Title: olfml3a Olfactomedin-like protein 3A, Danio rerio

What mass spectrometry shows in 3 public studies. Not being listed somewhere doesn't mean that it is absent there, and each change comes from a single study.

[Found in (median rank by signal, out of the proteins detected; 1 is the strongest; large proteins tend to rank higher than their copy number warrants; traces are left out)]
• eye	no. 1900 of 2700 (1 study)
• PAC2 cells	no. 3700 of 6400 (1 study)
• larval trunk	no. 4500 of 6800 (1 study)